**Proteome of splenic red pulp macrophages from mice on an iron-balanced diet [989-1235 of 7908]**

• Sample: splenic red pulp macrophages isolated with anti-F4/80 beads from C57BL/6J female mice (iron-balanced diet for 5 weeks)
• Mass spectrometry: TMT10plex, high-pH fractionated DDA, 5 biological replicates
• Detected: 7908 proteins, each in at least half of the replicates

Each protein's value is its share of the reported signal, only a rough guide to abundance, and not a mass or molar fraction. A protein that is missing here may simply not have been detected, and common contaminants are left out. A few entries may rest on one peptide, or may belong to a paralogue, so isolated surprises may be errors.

| gene name | protein name | share (ppm) |
| --- | --- | --- |
| Rel | Proto-oncogene c-Rel | 270 |
| Trip11 | Protein Trip11 | 270 |
| Casp1 | Caspase-1 | 270 |
| Arfgap2 | ADP-ribosylation factor GTPase-activating protein 2 | 270 |
| Usp47 | Ubiquitin carboxyl-terminal hydrolase 47 | 270 |
| Gdi1 | Rab GDP dissociation inhibitor alpha | 270 |
| Pgm3 | Phosphoacetylglucosamine mutase | 270 |
| Nop2 | Probable 28S rRNA (cytosine-C(5))-methyltransferase | 270 |
| Mat2a | S-adenosylmethionine synthase isoform type-2 | 270 |
| Ifih1 | Interferon-induced helicase C domain-containing protein 1 | 270 |
| Ilkap | Integrin-linked kinase-associated serine/threonine phosphatase 2C | 270 |
| Herc4 | Probable E3 ubiquitin-protein ligase HERC4 | 270 |
| Rasa4 | Ras GTPase-activating protein 4 | 270 |
| Strap | Serine-threonine kinase receptor-associated protein | 270 |
| Nup160 | Nuclear pore complex protein Nup160 | 270 |
| Prrc2c | Protein PRRC2C | 270 |
| Set | Protein SET | 270 |
| Glb1 | Beta-galactosidase | 270 |
| Gmds | GDP-mannose 4,6 dehydratase | 270 |
| Usp15 | Ubiquitin carboxyl-terminal hydrolase 15 | 270 |
| U2surp | U2 snRNP-associated SURP motif-containing protein | 270 |
| Reep5 | Receptor expression-enhancing protein | 270 |
| Shmt1 | Serine hydroxymethyltransferase | 270 |
| Ptgs1 | Prostaglandin G/H synthase 1 | 270 |
| Ap1g2 | AP-1 complex subunit gamma-like 2 | 270 |
| Ppil4 | Peptidyl-prolyl cis-trans isomerase-like 4 | 260 |
| Taf15 | Protein Taf15 | 260 |
| Gsdmd | Gasdermin-D | 260 |
| Psmc4 | 26S proteasome regulatory subunit 6B | 260 |
| Chil3 | Chitinase-like protein 3 | 260 |
| Man2c1 | Alpha-mannosidase | 260 |
| Ube2o | (E3-independent) E2 ubiquitin-conjugating enzyme UBE2O | 260 |
| Stxbp2 | Syntaxin-binding protein 2 | 260 |
| Nxf1 | Nuclear RNA export factor 1 | 260 |
| Prmt5 | Protein arginine N-methyltransferase 5 | 260 |
| Pbrm1 | Protein polybromo-1 | 260 |
| Pi4ka | Phosphatidylinositol 4-kinase alpha | 260 |
| Cep170 | Centrosomal protein of 170 kDa | 260 |
| Cs | Citrate synthase, mitochondrial | 260 |
| Mpp1 | 55 kDa erythrocyte membrane protein | 260 |
| Limd2 | LIM domain-containing protein 2 | 260 |
| Ubr5 | E3 ubiquitin-protein ligase UBR5 | 260 |
| Dnajb1 | DnaJ (Hsp40) homolog, subfamily B, member 1 | 260 |
| Fabp5 | Fatty acid-binding protein 5 | 260 |
| Chmp1a | Charged multivesicular body protein 1a | 260 |
| Tmx1 | Thioredoxin-related transmembrane protein 1 | 260 |
| Rpl9 | Large ribosomal subunit protein uL6 | 260 |
| Arhgap4 | Protein Arhgap4 | 260 |
| Itga2b | Integrin alpha-IIb | 260 |
| Dnajc7 | DnaJ homolog subfamily C member 7 | 260 |
| Helb | DNA helicase B | 260 |
| Akr7a2 | Aflatoxin B1 aldehyde reductase member 2 | 260 |
| Aprt | Adenine phosphoribosyltransferase | 260 |
| Golga3 | Golgin subfamily A member 3 | 260 |
| Sms | Spermine synthase | 260 |
| Gatd3 | Glutamine amidotransferase-like class 1 domain-containing protein 3, mitochondrial | 260 |
| Pcna | Proliferating cell nuclear antigen | 260 |
| Tfrc | Transferrin receptor protein 1 | 260 |
| Isyna1 | Inositol-3-phosphate synthase 1 | 260 |
| Ywhaq | 14-3-3 protein theta | 260 |
| Asph | Aspartyl/asparaginyl beta-hydroxylase | 260 |
| Skap2 | Src kinase-associated phosphoprotein 2 | 260 |
| Tbxas1 | Thromboxane-A synthase | 260 |
| Galns | N-acetylgalactosamine-6-sulfatase | 260 |
| Aldh6a1 | Methylmalonate-semialdehyde/malonate-semialdehyde dehydrogenase [acylating], mitochondrial | 260 |
| FAM120A | Constitutive coactivator of PPAR-gamma-like protein 1 | 260 |
| Psmb4 | Proteasome subunit beta type-4 | 260 |
| Lims1 | LIM and senescent cell antigen-like-containing domain protein 1 | 250 |
| Dnajc8 | DnaJ (Hsp40) homolog, subfamily C, member 8 | 250 |
| Bcap31 | B-cell receptor-associated protein 31 | 250 |
| Hnrnpa0 | Heterogeneous nuclear ribonucleoprotein A0 | 250 |
| Gbp9 | Guanylate-binding protein 9 | 250 |
| Nmi | N-myc-interactor | 250 |
| Pmm2 | Phosphomannomutase | 250 |
| Psmc6 | 26S proteasome regulatory subunit 10B | 250 |
| Vcpip1 | Deubiquitinating protein VCIP135 | 250 |
| Acot9 | Acyl-coenzyme A thioesterase 9, mitochondrial | 250 |
| Mpeg1 | Macrophage-expressed gene 1 protein | 250 |
| Lrrc59 | Leucine-rich repeat-containing protein 59 | 250 |
| Hip1r | Huntingtin-interacting protein 1-related protein | 250 |
| Luc7l3 | Luc7-like protein 3 | 250 |
| Ap1m1 | AP-1 complex subunit mu-1 | 250 |
| Ube2k | Ubiquitin-conjugating enzyme E2 K | 250 |
| Q91V76 | Ester hydrolase C11orf54 homolog | 250 |
| Slc12a2 | Solute carrier family 12 member 2 | 250 |
| Sp110 | Sp110 nuclear body protein | 250 |
| Ifi204 | Interferon-activable protein 204 | 250 |
| Inpp5b | Type II inositol 1,4,5-trisphosphate 5-phosphatase | 250 |
| Mad1l1 | Mitotic spindle assembly checkpoint protein MAD1 | 250 |
| Plin3 | Perilipin-3 | 250 |
| Tbcb | Tubulin-folding cofactor B | 250 |
| Sf3a3 | Splicing factor 3A subunit 3 | 250 |
| Washc4 | WASH complex subunit 4 | 250 |
| Gapvd1 | GTPase-activating protein and VPS9 domain-containing protein 1 | 250 |
| Ctps2 | CTP synthase 2 | 250 |
| M6pr | Cation-dependent mannose-6-phosphate receptor | 250 |
| Iws1 | Protein IWS1 homolog | 250 |
| Lcn2 | Neutrophil gelatinase-associated lipocalin | 250 |
| Erbb2ip | Erbb2ip protein | 250 |
| Pdcd10 | Programmed cell death protein 10 | 250 |
| Stk38 | Serine/threonine-protein kinase 38 | 250 |
| Efhd2 | EF-hand domain-containing protein D2 | 250 |
| Git2 | ARF GTPase-activating protein GIT2 | 250 |
| Api5 | Apoptosis inhibitor 5 | 250 |
| Eif5 | Eukaryotic translation initiation factor 5 | 250 |
| Selenbp1 | Methanethiol oxidase | 250 |
| Timm44 | Mitochondrial import inner membrane translocase subunit TIM44 | 250 |
| Tfg | Protein Tfg | 250 |
| Anp32b | Acidic leucine-rich nuclear phosphoprotein 32 family member B | 250 |
| Kif13b | Protein Kif13b | 250 |
| Suclg1 | Succinyl-CoA ligase | 250 |
| Atp6v1e1 | V-type proton ATPase subunit E 1 | 250 |
| Mndal | Myeloid cell nuclear differentiation antigen-like protein | 250 |
| Vps11 | Vacuolar protein sorting-associated protein 11 homolog | 250 |
| Rps13 | Small ribosomal subunit protein uS15 | 250 |
| Arhgap30 | Rho GTPase-activating protein 30 | 250 |
| Sub1 | Activated RNA polymerase II transcriptional coactivator p15 | 250 |
| Rab5c | Ras-related protein Rab-5C | 250 |
| Pdpr | Pyruvate dehydrogenase phosphatase regulatory subunit, mitochondrial | 250 |
| Hsd17b12 | Very-long-chain 3-oxoacyl-CoA reductase | 250 |
| Ppp6c | Serine/threonine-protein phosphatase 6 catalytic subunit | 250 |
| Ddx39b | Spliceosome RNA helicase Ddx39b | 250 |
| Zc3h11a | Zinc finger CCCH domain-containing protein 11A | 250 |
| Nt5c3a | Cytosolic 5'-nucleotidase 3A | 250 |
| Psme4 | Proteasome activator complex subunit 4 | 250 |
| Ampd3 | AMP deaminase 3 | 250 |
| Pacsin2 | Protein kinase C and casein kinase substrate in neurons 2, isoform CRA_a | 240 |
| Dgka | Diacylglycerol kinase alpha | 240 |
| Lrrc47 | Leucine rich repeat containing 47 | 240 |
| Prp4k | Serine/threonine-protein kinase PRP4 homolog | 240 |
| Rif1 | Telomere-associated protein RIF1 | 240 |
| Atl3 | Atlastin-3 | 240 |
| Ktn1 | Kinectin | 240 |
| Abcb7 | Iron-sulfur clusters transporter ABCB7, mitochondrial | 240 |
| Erp29 | Endoplasmic reticulum resident protein 29 | 240 |
| Glyr1 | Putative oxidoreductase GLYR1 | 240 |
| Rp2 | Protein XRP2 | 240 |
| Rsu1 | Ras suppressor protein 1 | 240 |
| Rps6ka3 | Ribosomal protein S6 kinase alpha-3 | 240 |
| Pgm2l1 | Glucose 1,6-bisphosphate synthase | 240 |
| Sec61a1 | Protein transport protein Sec61 subunit alpha isoform 1 | 240 |
| Sae1 | SUMO-activating enzyme subunit 1 | 240 |
| Ndufa4 | Cytochrome c oxidase subunit NDUFA4 | 240 |
| Gtpbp4 | GTP-binding protein 4 | 240 |
| Smc6 | Structural maintenance of chromosomes protein 6 | 240 |
| Pcyox1 | Prenylcysteine oxidase 1 | 240 |
| Rpl37 | Large ribosomal subunit protein eL37 | 240 |
| Ndufa9 | NADH dehydrogenase [ubiquinone] 1 alpha subcomplex subunit 9, mitochondrial | 240 |
| Sfxn1 | Sideroflexin-1 | 240 |
| Ube2m | NEDD8-conjugating enzyme Ubc12 | 240 |
| Nup98 | Nuclear pore complex protein Nup98-Nup96 | 240 |
| Nup85 | Nuclear pore complex protein Nup85 | 240 |
| Parn | Poly(A)-specific ribonuclease PARN | 240 |
| Scfd1 | Sec1 family domain-containing protein 1 | 240 |
| Camp | Cathelicidin antimicrobial peptide | 240 |
| Pck2 | Phosphoenolpyruvate carboxykinase | 240 |
| Mia3 | Transport and Golgi organization protein 1 homolog | 240 |
| Safb2 | Scaffold attachment factor B2 | 240 |
| Rhog | Rho-related GTP-binding protein RhoG | 240 |
| Igtp | Immunity-related GTPase family M protein 3 | 240 |
| Add1 | Alpha-adducin | 240 |
| Usp8 | Ubiquitin carboxyl-terminal hydrolase 8 | 240 |
| Nup107 | Nuclear pore complex protein Nup107 | 240 |
| Ppat | Amidophosphoribosyltransferase | 240 |
| Xrn1 | 5'-3' exoribonuclease 1 | 240 |
| Vps13a | Intermembrane lipid transfer protein VPS13A | 240 |
| Exoc2 | Exocyst complex component 2 | 240 |
| Crot | Peroxisomal carnitine O-octanoyltransferase | 240 |
| Ptpn1 | Tyrosine-protein phosphatase non-receptor type 1 | 240 |
| Psmd13 | 26S proteasome non-ATPase regulatory subunit 13 | 240 |
| Bub3 | Mitotic checkpoint protein BUB3 | 240 |
| Wdr11 | Bromodomain and WD repeat domain containing 2, isoform CRA_a | 240 |
| Glrx3 | Glutaredoxin-3 | 240 |
| Ctcf | Transcriptional repressor CTCF | 240 |
| Fmo5 | Flavin-containing monooxygenase 5 | 240 |
| Pmpca | Mitochondrial-processing peptidase subunit alpha | 240 |
| Uqcrc1 | Cytochrome b-c1 complex subunit 1, mitochondrial | 240 |
| Ostf1 | Osteoclast-stimulating factor 1 | 240 |
| Nap1l1 | Nucleosome assembly protein 1-like 1 | 240 |
| Gba1 | Lysosomal acid glucosylceramidase | 240 |
| Rbm17 | Splicing factor 45 | 240 |
| H2-Eb1 | H-2 class II histocompatibility antigen, I-A beta chain | 240 |
| Osbpl8 | Oxysterol-binding protein | 240 |
| Pus10 | tRNA pseudouridine synthase Pus10 | 230 |
| Ehd1 | EH domain-containing protein 1 | 230 |
| Ipo5 | Importin-5 | 230 |
| Slc2a3 | Solute carrier family 2, facilitated glucose transporter member 3 | 230 |
| Gmip | GEM-interacting protein | 230 |
| Znfx1 | NFX1-type zinc finger-containing protein 1 | 230 |
| Mapk1 | Mitogen-activated protein kinase 1 | 230 |
| Dock7 | Dedicator of cytokinesis protein 7 | 230 |
| H2-Aa | H-2 class II histocompatibility antigen, A-B alpha chain | 230 |
| Cyfip2 | Cytoplasmic FMR1-interacting protein 2 | 230 |
| Psmd5 | 26S proteasome non-ATPase regulatory subunit 5 | 230 |
| Cops5 | COP9 signalosome complex subunit 5 | 230 |
| Vps26a | Vacuolar protein sorting-associated protein 26A | 230 |
| Ppm1a | Protein phosphatase 1A | 230 |
| Ppp1r9b | Neurabin-2 | 230 |
| Fkbp3 | Peptidyl-prolyl cis-trans isomerase | 230 |
| C1qbp | Complement component 1 Q subcomponent-binding protein, mitochondrial | 230 |
| Tiprl | TIP41-like protein | 230 |
| Rps28 | 40S ribosomal protein S28 | 230 |
| Pcnt | Pericentrin | 230 |
| Cd4 | T-cell surface glycoprotein CD4 | 230 |
| Vdac1 | Non-selective voltage-gated ion channel VDAC1 | 230 |
| Dync1i2 | Cytoplasmic dynein 1 intermediate chain 2 | 230 |
| Rps19 | Small ribosomal subunit protein eS19 | 230 |
| Slmap | Sarcolemmal membrane-associated protein | 230 |
| Nampt | Nicotinamide phosphoribosyltransferase | 230 |
| Cnp | 2',3'-cyclic-nucleotide 3'-phosphodiesterase | 230 |
| Psmb1 | Proteasome subunit beta type-1 | 230 |
| Kif2a | Kinesin-like protein | 230 |
| Ahctf1 | Protein ELYS | 230 |
| H2-K1 | H-2 class I histocompatibility antigen, K-B alpha chain | 230 |
| Lypla2 | Acyl-protein thioesterase 2 | 230 |
| Alb | Albumin | 230 |
| Cluh | Clustered mitochondria protein homolog | 230 |
| Acsl4 | Long-chain-fatty-acid--CoA ligase 4 | 230 |
| Heatr5b | HEAT repeat-containing protein 5B | 230 |
| Crat | Carnitine O-acetyltransferase | 230 |
| Ppp2r2a | Serine/threonine-protein phosphatase 2A 55 kDa regulatory subunit B | 230 |
| Anpep | Aminopeptidase N | 230 |
| Vps33b | Vacuolar protein sorting-associated protein 33B | 230 |
| Ptgis | Prostacyclin synthase | 230 |
| Ash2l | Set1/Ash2 histone methyltransferase complex subunit ASH2 | 230 |
| Plcg1 | Phosphoinositide phospholipase C | 230 |
| Rps11 | Small ribosomal subunit protein uS17 | 230 |
| Nek9 | Serine/threonine-protein kinase Nek9 | 230 |
| Srsf11 | Protein Srsf11 | 230 |
| Rabgap1 | Rab GTPase-activating protein 1 | 230 |
| Carm1 | Histone-arginine methyltransferase CARM1 | 230 |
| Rps5 | Small ribosomal subunit protein uS7 | 230 |
| Sptlc2 | Serine palmitoyltransferase 2 | 230 |
| Cnn2 | Calponin-2 | 230 |
| Spr | Sepiapterin reductase | 230 |
| Dhx29 | ATP-dependent RNA helicase DHX29 | 230 |
| Ethe1 | Persulfide dioxygenase ETHE1, mitochondrial | 230 |
| Fam65b | Likely orthologue of H. sapiens chromosome 6 open reading frame 32 (C6orf32) | 230 |
| Rab18 | Ras-related protein Rab-18 | 230 |
| Mccc1 | Methylcrotonoyl-CoA carboxylase subunit alpha, mitochondrial | 230 |
| Pdhb | Pyruvate dehydrogenase E1 component subunit beta, mitochondrial | 230 |
| Zap70 | Tyrosine-protein kinase ZAP-70 | 230 |
| Ptpa | Serine/threonine-protein phosphatase 2A activator | 230 |
| Vrk1 | Serine/threonine-protein kinase VRK1 | 220 |
| Arhgap9 | Protein Arhgap9 | 220 |
| Slc40a1 | Ferroportin | 220 |
| Dlat | Dihydrolipoyllysine-residue acetyltransferase component of pyruvate dehydrogenase complex, mitochondrial | 220 |